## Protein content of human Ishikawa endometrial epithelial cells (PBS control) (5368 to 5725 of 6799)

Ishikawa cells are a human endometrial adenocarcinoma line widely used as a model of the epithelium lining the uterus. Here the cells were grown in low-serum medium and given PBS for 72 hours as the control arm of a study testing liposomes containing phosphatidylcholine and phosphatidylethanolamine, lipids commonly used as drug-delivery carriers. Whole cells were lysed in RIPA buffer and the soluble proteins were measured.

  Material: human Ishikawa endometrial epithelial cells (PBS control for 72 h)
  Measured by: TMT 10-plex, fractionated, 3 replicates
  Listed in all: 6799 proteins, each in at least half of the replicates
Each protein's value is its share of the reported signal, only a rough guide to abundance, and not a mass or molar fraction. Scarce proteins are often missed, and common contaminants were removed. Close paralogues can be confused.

{"symbol": "STK33", "accession": "Q9BYT3", "abundance (ppm)": 6.2}
{"symbol": "METTL25", "accession": "Q8N6Q8", "abundance (ppm)": 6.2}
{"symbol": "BLOC1S5", "accession": "Q8TDH9", "abundance (ppm)": 6.2}
{"symbol": "SELENOS", "accession": "Q9BQE4", "abundance (ppm)": 6.1}
{"symbol": "TMEM120B", "accession": "A0PK00", "abundance (ppm)": 6.1}
{"symbol": "PEX5", "accession": "P50542", "abundance (ppm)": 6.1}
{"symbol": "OTUD5", "accession": "Q96G74", "abundance (ppm)": 6.1}
{"symbol": "ZNF609", "accession": "O15014", "abundance (ppm)": 6.1}
{"symbol": "GINS2", "accession": "Q9Y248", "abundance (ppm)": 6.1}
{"symbol": "RIC8B", "accession": "Q9NVN3", "abundance (ppm)": 6.1}
{"symbol": "EXPH5", "accession": "Q8NEV8", "abundance (ppm)": 6.1}
{"symbol": "GFOD1", "accession": "Q9NXC2", "abundance (ppm)": 6.1}
{"symbol": "BLOC1S4", "accession": "Q9NUP1", "abundance (ppm)": 6.1}
{"symbol": "ASMTL", "accession": "O95671", "abundance (ppm)": 6}
{"symbol": "DHRS1", "accession": "Q96LJ7", "abundance (ppm)": 6}
{"symbol": "DCUN1D4", "accession": "Q92564", "abundance (ppm)": 6}
{"symbol": "GDPD5", "accession": "Q8WTR4", "abundance (ppm)": 6}
{"symbol": "DENND11", "accession": "A4D1U4", "abundance (ppm)": 6}
{"symbol": "ATP6V0C", "accession": "P27449", "abundance (ppm)": 6}
{"symbol": "HTRA2", "accession": "O43464", "abundance (ppm)": 6}
{"symbol": "TIMM17B", "accession": "O60830", "abundance (ppm)": 6}
{"symbol": "DIP2C", "accession": "Q9Y2E4", "abundance (ppm)": 6}
{"symbol": "AGO1", "accession": "Q9UL18", "abundance (ppm)": 6}
{"symbol": "PAK6", "accession": "Q9NQU5", "abundance (ppm)": 6}
{"symbol": "HOMEZ", "accession": "Q8IX15", "abundance (ppm)": 6}
{"symbol": "ARHGEF40", "accession": "Q8TER5", "abundance (ppm)": 6}
{"symbol": "EBAG9", "accession": "O00559", "abundance (ppm)": 5.9}
{"symbol": "DDX59", "accession": "Q5T1V6", "abundance (ppm)": 5.9}
{"symbol": "RGL2", "accession": "O15211", "abundance (ppm)": 5.9}
{"symbol": "ZNF280D", "accession": "Q6N043", "abundance (ppm)": 5.9}
{"symbol": "TCIRG1", "accession": "Q13488", "abundance (ppm)": 5.9}
{"symbol": "SLC35F6", "accession": "Q8N357", "abundance (ppm)": 5.9}
{"symbol": "TCF3", "accession": "P15923", "abundance (ppm)": 5.9}
{"symbol": "EDEM3", "accession": "Q9BZQ6", "abundance (ppm)": 5.9}
{"symbol": "LAMB3", "accession": "Q13751", "abundance (ppm)": 5.9}
{"symbol": "ZHX2", "accession": "Q9Y6X8", "abundance (ppm)": 5.9}
{"symbol": "MYH11", "accession": "P35749", "abundance (ppm)": 5.9}
{"symbol": "ARFRP1", "accession": "Q13795", "abundance (ppm)": 5.9}
{"symbol": "GLI4", "accession": "P10075", "abundance (ppm)": 5.9}
{"symbol": "TUSC3", "accession": "Q13454", "abundance (ppm)": 5.9}
{"symbol": "JADE1", "accession": "Q6IE81", "abundance (ppm)": 5.9}
{"symbol": "ISOC2", "accession": "Q96AB3", "abundance (ppm)": 5.8}
{"symbol": "CACUL1", "accession": "Q86Y37", "abundance (ppm)": 5.8}
{"symbol": "NGEF", "accession": "Q8N5V2", "abundance (ppm)": 5.8}
{"symbol": "ATP8A1", "accession": "Q9Y2Q0", "abundance (ppm)": 5.8}
{"symbol": "PPFIA2", "accession": "O75334", "abundance (ppm)": 5.8}
{"symbol": "ZNF8", "accession": "P17098", "abundance (ppm)": 5.8}
{"symbol": "NMT2", "accession": "O60551", "abundance (ppm)": 5.8}
{"symbol": "NSL1", "accession": "Q96IY1", "abundance (ppm)": 5.8}
{"symbol": "EED", "accession": "O75530", "abundance (ppm)": 5.8}
{"symbol": "COMMD3", "accession": "Q9UBI1", "abundance (ppm)": 5.8}
{"symbol": "CDKN1B", "accession": "P46527", "abundance (ppm)": 5.8}
{"symbol": "CRACD", "accession": "Q6ZU35", "abundance (ppm)": 5.8}
{"symbol": "ZKSCAN4", "accession": "Q969J2", "abundance (ppm)": 5.8}
{"symbol": "LIMS2", "accession": "Q7Z4I7", "abundance (ppm)": 5.8}
{"symbol": "CCDC85C", "accession": "A6NKD9", "abundance (ppm)": 5.8}
{"symbol": "ACAD10", "accession": "Q6JQN1", "abundance (ppm)": 5.8}
{"symbol": "KHDRBS3", "accession": "O75525", "abundance (ppm)": 5.8}
{"symbol": "DGLUCY", "accession": "Q7Z3D6", "abundance (ppm)": 5.8}
{"symbol": "FIG4", "accession": "Q92562", "abundance (ppm)": 5.8}
{"symbol": "VPS37A", "accession": "Q8NEZ2", "abundance (ppm)": 5.8}
{"symbol": "CELF2", "accession": "O95319", "abundance (ppm)": 5.8}
{"symbol": "TUBGCP4", "accession": "Q9UGJ1", "abundance (ppm)": 5.8}
{"symbol": "SPART", "accession": "Q8N0X7", "abundance (ppm)": 5.7}
{"symbol": "WRN", "accession": "Q14191", "abundance (ppm)": 5.7}
{"symbol": "ECHDC3", "accession": "Q96DC8", "abundance (ppm)": 5.7}
{"symbol": "CNEP1R1", "accession": "Q8N9A8", "abundance (ppm)": 5.7}
{"symbol": "MACO1", "accession": "Q8N5G2", "abundance (ppm)": 5.7}
{"symbol": "TMEM259", "accession": "Q4ZIN3", "abundance (ppm)": 5.7}
{"symbol": "PRKAR1B", "accession": "P31321", "abundance (ppm)": 5.7}
{"symbol": "UBE2E2", "accession": "Q96LR5", "abundance (ppm)": 5.7}
{"symbol": "TFPI2", "accession": "P48307", "abundance (ppm)": 5.7}
{"symbol": "NPRL3", "accession": "Q12980", "abundance (ppm)": 5.7}
{"symbol": "COMMD1", "accession": "Q8N668", "abundance (ppm)": 5.7}
{"symbol": "CCNH", "accession": "P51946", "abundance (ppm)": 5.7}
{"symbol": "NSMCE4A", "accession": "Q9NXX6", "abundance (ppm)": 5.6}
{"symbol": "UVSSA", "accession": "Q2YD98", "abundance (ppm)": 5.6}
{"symbol": "CRTC3", "accession": "Q6UUV7", "abundance (ppm)": 5.6}
{"symbol": "BACC1", "accession": "Q8IXM2", "abundance (ppm)": 5.6}
{"symbol": "UQCC2", "accession": "Q9BRT2", "abundance (ppm)": 5.6}
{"symbol": "PEX19", "accession": "P40855", "abundance (ppm)": 5.6}
{"symbol": "CCP110", "accession": "O43303", "abundance (ppm)": 5.6}
{"symbol": "SENP2", "accession": "Q9HC62", "abundance (ppm)": 5.6}
{"symbol": "ERI3", "accession": "O43414", "abundance (ppm)": 5.6}
{"symbol": "MMS22L", "accession": "Q6ZRQ5", "abundance (ppm)": 5.6}
{"symbol": "NTAN1", "accession": "Q96AB6", "abundance (ppm)": 5.6}
{"symbol": "GRPEL2", "accession": "Q8TAA5", "abundance (ppm)": 5.6}
{"symbol": "AMDHD2", "accession": "Q9Y303", "abundance (ppm)": 5.5}
{"symbol": "TPRG1L", "accession": "Q5T0D9", "abundance (ppm)": 5.5}
{"symbol": "DNAJC30", "accession": "Q96LL9", "abundance (ppm)": 5.5}
{"symbol": "INPP4B", "accession": "O15327", "abundance (ppm)": 5.5}
{"symbol": "DPP8", "accession": "Q6V1X1", "abundance (ppm)": 5.5}
{"symbol": "PDCD2L", "accession": "Q9BRP1", "abundance (ppm)": 5.5}
{"symbol": "TADA1", "accession": "Q96BN2", "abundance (ppm)": 5.5}
{"symbol": "VRK2", "accession": "Q86Y07", "abundance (ppm)": 5.5}
{"symbol": "SOX11", "accession": "P35716", "abundance (ppm)": 5.5}
{"symbol": "C16orf87", "accession": "Q6PH81", "abundance (ppm)": 5.5}
{"symbol": "CDC7", "accession": "O00311", "abundance (ppm)": 5.5}
{"symbol": "ECD", "accession": "O95905", "abundance (ppm)": 5.5}
{"symbol": "GPATCH1", "accession": "Q9BRR8", "abundance (ppm)": 5.5}
{"symbol": "CKS1B", "accession": "P61024", "abundance (ppm)": 5.5}
{"symbol": "STAP2", "accession": "Q9UGK3", "abundance (ppm)": 5.4}
{"symbol": "SOX6", "accession": "P35712", "abundance (ppm)": 5.4}
{"symbol": "ANAPC2", "accession": "Q9UJX6", "abundance (ppm)": 5.4}
{"symbol": "CFAP97", "accession": "Q9P2B7", "abundance (ppm)": 5.4}
{"symbol": "DOK7", "accession": "Q18PE1", "abundance (ppm)": 5.4}
{"symbol": "ARFGEF3", "accession": "Q5TH69", "abundance (ppm)": 5.4}
{"symbol": "TXNL4A", "accession": "P83876", "abundance (ppm)": 5.4}
{"symbol": "ZNF805", "accession": "Q5CZA5", "abundance (ppm)": 5.4}
{"symbol": "RHOQ", "accession": "P17081", "abundance (ppm)": 5.4}
{"symbol": "THEM4", "accession": "Q5T1C6", "abundance (ppm)": 5.4}
{"symbol": "GABPB1", "accession": "Q06547", "abundance (ppm)": 5.4}
{"symbol": "TSPAN14", "accession": "Q8NG11", "abundance (ppm)": 5.4}
{"symbol": "POLR2D", "accession": "O15514", "abundance (ppm)": 5.4}
{"symbol": "PNKD", "accession": "Q8N490", "abundance (ppm)": 5.4}
{"symbol": "CCNL2", "accession": "Q96S94", "abundance (ppm)": 5.3}
{"symbol": "C18orf32", "accession": "Q8TCD1", "abundance (ppm)": 5.3}
{"symbol": "PTRHD1", "accession": "Q6GMV3", "abundance (ppm)": 5.3}
{"symbol": "SPATA33", "accession": "Q96N06", "abundance (ppm)": 5.3}
{"symbol": "CUEDC2", "accession": "Q9H467", "abundance (ppm)": 5.3}
{"symbol": "IMPACT", "accession": "Q9P2X3", "abundance (ppm)": 5.3}
{"symbol": "RFXAP", "accession": "O00287", "abundance (ppm)": 5.3}
{"symbol": "SLC25A23", "accession": "Q9BV35", "abundance (ppm)": 5.3}
{"symbol": "IL18", "accession": "Q14116", "abundance (ppm)": 5.3}
{"symbol": "LETMD1", "accession": "Q6P1Q0", "abundance (ppm)": 5.3}
{"symbol": "FNTB", "accession": "P49356", "abundance (ppm)": 5.3}
{"symbol": "RFK", "accession": "Q969G6", "abundance (ppm)": 5.2}
{"symbol": "LONRF2", "accession": "Q1L5Z9", "abundance (ppm)": 5.2}
{"symbol": "SIRT2", "accession": "Q8IXJ6", "abundance (ppm)": 5.2}
{"symbol": "PSEN1", "accession": "P49768", "abundance (ppm)": 5.2}
{"symbol": "NOS1AP", "accession": "O75052", "abundance (ppm)": 5.2}
{"symbol": "ATP11B", "accession": "Q9Y2G3", "abundance (ppm)": 5.2}
{"symbol": "MYO10", "accession": "Q9HD67", "abundance (ppm)": 5.2}
{"symbol": "SLC5A3", "accession": "P53794", "abundance (ppm)": 5.2}
{"symbol": "CDKN2A", "accession": "P42771", "abundance (ppm)": 5.2}
{"symbol": "NFX1", "accession": "Q12986", "abundance (ppm)": 5.2}
{"symbol": "SFR1", "accession": "Q86XK3", "abundance (ppm)": 5.2}
{"symbol": "CEP97", "accession": "Q8IW35", "abundance (ppm)": 5.2}
{"symbol": "MEGF6", "accession": "O75095", "abundance (ppm)": 5.2}
{"symbol": "PPM1H", "accession": "Q9ULR3", "abundance (ppm)": 5.2}
{"symbol": "GBP1", "accession": "P32455", "abundance (ppm)": 5.2}
{"symbol": "ACAP3", "accession": "Q96P50", "abundance (ppm)": 5.2}
{"symbol": "HOMER2", "accession": "Q9NSB8", "abundance (ppm)": 5.2}
{"symbol": "ZDHHC7", "accession": "Q9NXF8", "abundance (ppm)": 5.2}
{"symbol": "TNIP1", "accession": "Q15025", "abundance (ppm)": 5.2}
{"symbol": "MAPK13", "accession": "O15264", "abundance (ppm)": 5.1}
{"symbol": "FBXO4", "accession": "Q9UKT5", "abundance (ppm)": 5.1}
{"symbol": "SHROOM2", "accession": "Q13796", "abundance (ppm)": 5.1}
{"symbol": "GON4L", "accession": "Q3T8J9", "abundance (ppm)": 5.1}
{"symbol": "ART5", "accession": "Q96L15", "abundance (ppm)": 5.1}
{"symbol": "RAB7B", "accession": "Q96AH8", "abundance (ppm)": 5.1}
{"symbol": "SNAPIN", "accession": "O95295", "abundance (ppm)": 5.1}
{"symbol": "AURKB", "accession": "Q96GD4", "abundance (ppm)": 5.1}
{"symbol": "LARP1B", "accession": "Q659C4", "abundance (ppm)": 5.1}
{"symbol": "TMEM17", "accession": "Q86X19", "abundance (ppm)": 5.1}
{"symbol": "WDR90", "accession": "Q96KV7", "abundance (ppm)": 5.1}
{"symbol": "PSTPIP2", "accession": "Q9H939", "abundance (ppm)": 5.1}
{"symbol": "ADNP2", "accession": "Q6IQ32", "abundance (ppm)": 5.1}
{"symbol": "P3H2", "accession": "Q8IVL5", "abundance (ppm)": 5.1}
{"symbol": "TTI1", "accession": "O43156", "abundance (ppm)": 5.1}
{"symbol": "TCTN2", "accession": "Q96GX1", "abundance (ppm)": 5.1}
{"symbol": "COA1", "accession": "Q9GZY4", "abundance (ppm)": 5}
{"symbol": "TMOD1", "accession": "P28289", "abundance (ppm)": 5}
{"symbol": "TGFB1", "accession": "P01137", "abundance (ppm)": 5}
{"symbol": "STAM", "accession": "Q92783", "abundance (ppm)": 5}
{"symbol": "TTC9", "accession": "Q92623", "abundance (ppm)": 5}
{"symbol": "GAS2L1", "accession": "Q99501", "abundance (ppm)": 5}
{"symbol": "NDUFA11", "accession": "Q86Y39", "abundance (ppm)": 5}
{"symbol": "TTC8", "accession": "Q8TAM2", "abundance (ppm)": 5}
{"symbol": "TBC1D22B", "accession": "Q9NU19", "abundance (ppm)": 5}
{"symbol": "TSR3", "accession": "Q9UJK0", "abundance (ppm)": 5}
{"symbol": "FBXW4", "accession": "P57775", "abundance (ppm)": 5}
{"symbol": "MKNK1", "accession": "Q9BUB5", "abundance (ppm)": 5}
{"symbol": "CARNMT1", "accession": "Q8N4J0", "abundance (ppm)": 5}
{"symbol": "TMEM120A", "accession": "Q9BXJ8", "abundance (ppm)": 5}
{"symbol": "CDK19", "accession": "Q9BWU1", "abundance (ppm)": 5}
{"symbol": "BPGM", "accession": "P07738", "abundance (ppm)": 5}
{"symbol": "MEMO1", "accession": "Q9Y316", "abundance (ppm)": 5}
{"symbol": "PLEKHA5", "accession": "Q9HAU0", "abundance (ppm)": 5}
{"symbol": "COMMD8", "accession": "Q9NX08", "abundance (ppm)": 5}
{"symbol": "SETMAR", "accession": "Q53H47", "abundance (ppm)": 5}
{"symbol": "NADSYN1", "accession": "Q6IA69", "abundance (ppm)": 5}
{"symbol": "EEF1A2", "accession": "Q05639", "abundance (ppm)": 5}
{"symbol": "TAF1", "accession": "P21675", "abundance (ppm)": 5}
{"symbol": "RIMS2", "accession": "Q9UQ26", "abundance (ppm)": 5}
{"symbol": "MTF2", "accession": "Q9Y483", "abundance (ppm)": 5}
{"symbol": "RETREG2", "accession": "Q8NC44", "abundance (ppm)": 5}
{"symbol": "DLGAP4", "accession": "Q9Y2H0", "abundance (ppm)": 5}
{"symbol": "SPIRE1", "accession": "Q08AE8", "abundance (ppm)": 5}
{"symbol": "IFT52", "accession": "Q9Y366", "abundance (ppm)": 5}
{"symbol": "PIK3R4", "accession": "Q99570", "abundance (ppm)": 4.9}
{"symbol": "UBE3B", "accession": "Q7Z3V4", "abundance (ppm)": 4.9}
{"symbol": "KATNAL1", "accession": "Q9BW62", "abundance (ppm)": 4.9}
{"symbol": "TRIM3", "accession": "O75382", "abundance (ppm)": 4.9}
{"symbol": "AGTPBP1", "accession": "Q9UPW5", "abundance (ppm)": 4.9}
{"symbol": "FCF1", "accession": "Q9Y324", "abundance (ppm)": 4.9}
{"symbol": "PRR15", "accession": "Q8IV56", "abundance (ppm)": 4.9}
{"symbol": "NAV2", "accession": "Q8IVL1", "abundance (ppm)": 4.9}
{"symbol": "MROH2A", "accession": "A6NES4", "abundance (ppm)": 4.9}
{"symbol": "TRAF4", "accession": "Q9BUZ4", "abundance (ppm)": 4.9}
{"symbol": "MTNAP1", "accession": "Q9BSJ5", "abundance (ppm)": 4.9}
{"symbol": "ABHD17A", "accession": "Q96GS6", "abundance (ppm)": 4.9}
{"symbol": "GALK2", "accession": "Q01415", "abundance (ppm)": 4.9}
{"symbol": "ZNF131", "accession": "P52739", "abundance (ppm)": 4.9}
{"symbol": "LDLRAP1", "accession": "Q5SW96", "abundance (ppm)": 4.9}
{"symbol": "CD99", "accession": "P14209", "abundance (ppm)": 4.9}
{"symbol": "APBB2", "accession": "Q92870", "abundance (ppm)": 4.9}
{"symbol": "ADAMTS15", "accession": "Q8TE58", "abundance (ppm)": 4.9}
{"symbol": "PAX6", "accession": "P26367", "abundance (ppm)": 4.9}
{"symbol": "BAK1", "accession": "Q16611", "abundance (ppm)": 4.9}
{"symbol": "BTBD10", "accession": "Q9BSF8", "abundance (ppm)": 4.9}
{"symbol": "NDRG2", "accession": "Q9UN36", "abundance (ppm)": 4.8}
{"symbol": "PPFIBP2", "accession": "Q8ND30", "abundance (ppm)": 4.8}
{"symbol": "SUPT20H", "accession": "Q8NEM7", "abundance (ppm)": 4.8}
{"symbol": "GINS4", "accession": "Q9BRT9", "abundance (ppm)": 4.8}
{"symbol": "PCSK9", "accession": "Q8NBP7", "abundance (ppm)": 4.8}
{"symbol": "EMC10", "accession": "Q5UCC4", "abundance (ppm)": 4.8}
{"symbol": "TIMM13", "accession": "Q9Y5L4", "abundance (ppm)": 4.8}
{"symbol": "CBX2", "accession": "Q14781", "abundance (ppm)": 4.8}
{"symbol": "CEP43", "accession": "O95684", "abundance (ppm)": 4.8}
{"symbol": "IFNGR1", "accession": "P15260", "abundance (ppm)": 4.8}
{"symbol": "TRIM32", "accession": "Q13049", "abundance (ppm)": 4.8}
{"symbol": "ATP7B", "accession": "P35670", "abundance (ppm)": 4.8}
{"symbol": "MEX3C", "accession": "Q5U5Q3", "abundance (ppm)": 4.8}
{"symbol": "CHMP4C", "accession": "Q96CF2", "abundance (ppm)": 4.8}
{"symbol": "SUOX", "accession": "P51687", "abundance (ppm)": 4.8}
{"symbol": "GLMP", "accession": "Q8WWB7", "abundance (ppm)": 4.8}
{"symbol": "AZI2", "accession": "Q9H6S1", "abundance (ppm)": 4.8}
{"symbol": "RASA2", "accession": "Q15283", "abundance (ppm)": 4.8}
{"symbol": "ATP5F1D", "accession": "P30049", "abundance (ppm)": 4.8}
{"symbol": "RAB29", "accession": "O14966", "abundance (ppm)": 4.8}
{"symbol": "PHKA2", "accession": "P46019", "abundance (ppm)": 4.7}
{"symbol": "ATXN3", "accession": "P54252", "abundance (ppm)": 4.7}
{"symbol": "FBXL6", "accession": "Q8N531", "abundance (ppm)": 4.7}
{"symbol": "UBE2D2", "accession": "P62837", "abundance (ppm)": 4.7}
{"symbol": "WDR25", "accession": "Q64LD2", "abundance (ppm)": 4.7}
{"symbol": "EVI5", "accession": "O60447", "abundance (ppm)": 4.7}
{"symbol": "RNF121", "accession": "Q9H920", "abundance (ppm)": 4.7}
{"symbol": "ATG101", "accession": "Q9BSB4", "abundance (ppm)": 4.7}
{"symbol": "SNRPF", "accession": "P62306", "abundance (ppm)": 4.7}
{"symbol": "UBE2Q2", "accession": "Q8WVN8", "abundance (ppm)": 4.7}
{"symbol": "RWDD4", "accession": "Q6NW29", "abundance (ppm)": 4.7}
{"symbol": "TAB2", "accession": "Q9NYJ8", "abundance (ppm)": 4.7}
{"symbol": "TULP3", "accession": "O75386", "abundance (ppm)": 4.7}
{"symbol": "CDCA7L", "accession": "Q96GN5", "abundance (ppm)": 4.7}
{"symbol": "GRB10", "accession": "Q13322", "abundance (ppm)": 4.7}
{"symbol": "PPM1E", "accession": "Q8WY54", "abundance (ppm)": 4.7}
{"symbol": "NAA30", "accession": "Q147X3", "abundance (ppm)": 4.7}
{"symbol": "SSX2IP", "accession": "Q9Y2D8", "abundance (ppm)": 4.7}
{"symbol": "MAL2", "accession": "Q969L2", "abundance (ppm)": 4.7}
{"symbol": "CDH12", "accession": "P55289", "abundance (ppm)": 4.7}
{"symbol": "TTC21B", "accession": "Q7Z4L5", "abundance (ppm)": 4.6}
{"symbol": "FSD1", "accession": "Q9BTV5", "abundance (ppm)": 4.6}
{"symbol": "CDC6", "accession": "Q99741", "abundance (ppm)": 4.6}
{"symbol": "ZHX1", "accession": "Q9UKY1", "abundance (ppm)": 4.6}
{"symbol": "NCOA3", "accession": "Q9Y6Q9", "abundance (ppm)": 4.6}
{"symbol": "WDR91", "accession": "A4D1P6", "abundance (ppm)": 4.6}
{"symbol": "ING3", "accession": "Q9NXR8", "abundance (ppm)": 4.6}
{"symbol": "ROMO1", "accession": "P60602", "abundance (ppm)": 4.6}
{"symbol": "MBIP", "accession": "Q9NS73", "abundance (ppm)": 4.6}
{"symbol": "TMEM179B", "accession": "Q7Z7N9", "abundance (ppm)": 4.6}
{"symbol": "TSPAN15", "accession": "O95858", "abundance (ppm)": 4.6}
{"symbol": "GCA", "accession": "P28676", "abundance (ppm)": 4.6}
{"symbol": "PRDM10", "accession": "Q9NQV6", "abundance (ppm)": 4.6}
{"symbol": "DIABLO", "accession": "Q9NR28", "abundance (ppm)": 4.6}
{"symbol": "CAMLG", "accession": "P49069", "abundance (ppm)": 4.6}
{"symbol": "NAGPA", "accession": "Q9UK23", "abundance (ppm)": 4.6}
{"symbol": "AUH", "accession": "Q13825", "abundance (ppm)": 4.5}
{"symbol": "PACC1", "accession": "Q9H813", "abundance (ppm)": 4.5}
{"symbol": "SKA1", "accession": "Q96BD8", "abundance (ppm)": 4.5}
{"symbol": "MPLKIP", "accession": "Q8TAP9", "abundance (ppm)": 4.5}
{"symbol": "DROSHA", "accession": "Q9NRR4", "abundance (ppm)": 4.5}
{"symbol": "SAAL1", "accession": "Q96ER3", "abundance (ppm)": 4.5}
{"symbol": "ZNF574", "accession": "Q6ZN55", "abundance (ppm)": 4.5}
{"symbol": "RALGAPA1", "accession": "Q6GYQ0", "abundance (ppm)": 4.5}
{"symbol": "PRR12", "accession": "Q9ULL5", "abundance (ppm)": 4.5}
{"symbol": "WDR45", "accession": "Q9Y484", "abundance (ppm)": 4.5}
{"symbol": "ZNF620", "accession": "Q6ZNG0", "abundance (ppm)": 4.5}
{"symbol": "DAB2IP", "accession": "Q5VWQ8", "abundance (ppm)": 4.5}
{"symbol": "HAUS7", "accession": "Q99871", "abundance (ppm)": 4.5}
{"symbol": "PGM2L1", "accession": "Q6PCE3", "abundance (ppm)": 4.5}
{"symbol": "BICD1", "accession": "Q96G01", "abundance (ppm)": 4.5}
{"symbol": "IBTK", "accession": "Q9P2D0", "abundance (ppm)": 4.5}
{"symbol": "NGRN", "accession": "Q9NPE2", "abundance (ppm)": 4.5}
{"symbol": "TARBP2", "accession": "Q15633", "abundance (ppm)": 4.5}
{"symbol": "NRGN", "accession": "Q92686", "abundance (ppm)": 4.5}
{"symbol": "PWWP2A", "accession": "Q96N64", "abundance (ppm)": 4.5}
{"symbol": "PHC2", "accession": "Q8IXK0", "abundance (ppm)": 4.5}
{"symbol": "TLK2", "accession": "Q86UE8", "abundance (ppm)": 4.5}
{"symbol": "MOCS2", "accession": "O96007", "abundance (ppm)": 4.5}
{"symbol": "SMAD5", "accession": "Q99717", "abundance (ppm)": 4.5}
{"symbol": "SLC2A6", "accession": "Q9UGQ3", "abundance (ppm)": 4.5}
{"symbol": "BABAM2", "accession": "Q9NXR7", "abundance (ppm)": 4.5}
{"symbol": "SEC11C", "accession": "Q9BY50", "abundance (ppm)": 4.5}
{"symbol": "MAGED1", "accession": "Q9Y5V3", "abundance (ppm)": 4.5}
{"symbol": "TMEM97", "accession": "Q5BJF2", "abundance (ppm)": 4.5}
{"symbol": "SH2B1", "accession": "Q9NRF2", "abundance (ppm)": 4.5}
{"symbol": "INTS5", "accession": "Q6P9B9", "abundance (ppm)": 4.5}
{"symbol": "ATP2A3", "accession": "Q93084", "abundance (ppm)": 4.5}
{"symbol": "OFD1", "accession": "O75665", "abundance (ppm)": 4.4}
{"symbol": "MCAM", "accession": "P43121", "abundance (ppm)": 4.4}
{"symbol": "TRIM56", "accession": "Q9BRZ2", "abundance (ppm)": 4.4}
{"symbol": "SLC38A7", "accession": "Q9NVC3", "abundance (ppm)": 4.4}
{"symbol": "PLEKHA3", "accession": "Q9HB20", "abundance (ppm)": 4.4}
{"symbol": "PEAK1", "accession": "Q9H792", "abundance (ppm)": 4.4}
{"symbol": "LTBR", "accession": "P36941", "abundance (ppm)": 4.4}
{"symbol": "TBC1D10A", "accession": "Q9BXI6", "abundance (ppm)": 4.4}
{"symbol": "VCPIP1", "accession": "Q96JH7", "abundance (ppm)": 4.4}
{"symbol": "YIPF3", "accession": "Q9GZM5", "abundance (ppm)": 4.4}
{"symbol": "Mgu", "accession": "P10746", "abundance (ppm)": 4.4}
{"symbol": "COQ3", "accession": "Q9NZJ6", "abundance (ppm)": 4.4}
{"symbol": "TCTN3", "accession": "Q6NUS6", "abundance (ppm)": 4.4}
{"symbol": "FLCN", "accession": "Q8NFG4", "abundance (ppm)": 4.3}
{"symbol": "CMIP", "accession": "Q8IY22", "abundance (ppm)": 4.3}
{"symbol": "ZKSCAN8", "accession": "Q15776", "abundance (ppm)": 4.3}
{"symbol": "UBE2C", "accession": "O00762", "abundance (ppm)": 4.3}
{"symbol": "FBXL8", "accession": "Q96CD0", "abundance (ppm)": 4.3}
{"symbol": "MIF4GD", "accession": "A9UHW6", "abundance (ppm)": 4.3}
{"symbol": "KIF13A", "accession": "Q9H1H9", "abundance (ppm)": 4.3}
{"symbol": "TARBP1", "accession": "Q13395", "abundance (ppm)": 4.3}
{"symbol": "MTG2", "accession": "Q9H4K7", "abundance (ppm)": 4.3}
{"symbol": "SLC20A2", "accession": "Q08357", "abundance (ppm)": 4.3}
{"symbol": "SMG9", "accession": "Q9H0W8", "abundance (ppm)": 4.3}
{"symbol": "KLHL42", "accession": "Q9P2K6", "abundance (ppm)": 4.3}
{"symbol": "ATG2B", "accession": "Q96BY7", "abundance (ppm)": 4.3}
{"symbol": "OSTF1", "accession": "Q92882", "abundance (ppm)": 4.3}
{"symbol": "PRPF40B", "accession": "Q6NWY9", "abundance (ppm)": 4.3}
{"symbol": "CLYBL", "accession": "Q8N0X4", "abundance (ppm)": 4.2}
{"symbol": "HGD", "accession": "Q93099", "abundance (ppm)": 4.2}
{"symbol": "TEX2", "accession": "Q8IWB9", "abundance (ppm)": 4.2}
{"symbol": "SPNS1", "accession": "Q9H2V7", "abundance (ppm)": 4.2}
{"symbol": "PCGF6", "accession": "Q9BYE7", "abundance (ppm)": 4.2}
{"symbol": "MFSD4B", "accession": "Q5TF39", "abundance (ppm)": 4.2}
{"symbol": "GLIS2", "accession": "Q9BZE0", "abundance (ppm)": 4.2}
{"symbol": "GNAZ", "accession": "P19086", "abundance (ppm)": 4.2}
{"symbol": "KLRG2", "accession": "A4D1S0", "abundance (ppm)": 4.2}
{"symbol": "TMEM161B", "accession": "Q8NDZ6", "abundance (ppm)": 4.2}
{"symbol": "MTFR1", "accession": "Q15390", "abundance (ppm)": 4.2}
{"symbol": "SMG7", "accession": "Q92540", "abundance (ppm)": 4.2}
{"symbol": "SLC67A1", "accession": "Q96BI1", "abundance (ppm)": 4.2}
{"symbol": "FBXL15", "accession": "Q9H469", "abundance (ppm)": 4.2}
{"symbol": "CTU1", "accession": "Q7Z7A3", "abundance (ppm)": 4.2}
{"symbol": "PBLD", "accession": "P30039", "abundance (ppm)": 4.2}
{"symbol": "ZFP62", "accession": "Q8NB50", "abundance (ppm)": 4.2}
{"symbol": "HEATR5A", "accession": "Q86XA9", "abundance (ppm)": 4.2}
{"symbol": "EFCAB7", "accession": "A8K855", "abundance (ppm)": 4.2}
{"symbol": "WHAMM", "accession": "Q8TF30", "abundance (ppm)": 4.1}
{"symbol": "XPA", "accession": "P23025", "abundance (ppm)": 4.1}
{"symbol": "TSPAN13", "accession": "O95857", "abundance (ppm)": 4.1}
{"symbol": "CALCOCO2", "accession": "Q13137", "abundance (ppm)": 4.1}
{"symbol": "HDAC8", "accession": "Q9BY41", "abundance (ppm)": 4.1}
{"symbol": "SMAD3", "accession": "P84022", "abundance (ppm)": 4.1}
{"symbol": "EPHX2", "accession": "P34913", "abundance (ppm)": 4.1}
{"symbol": "ARAP2", "accession": "Q8WZ64", "abundance (ppm)": 4.1}
{"symbol": "BCL7C", "accession": "Q8WUZ0", "abundance (ppm)": 4.1}
{"symbol": "SLPI", "accession": "P03973", "abundance (ppm)": 4.1}
{"symbol": "NFYB", "accession": "P25208", "abundance (ppm)": 4.1}
{"symbol": "HMG20B", "accession": "Q9P0W2", "abundance (ppm)": 4.1}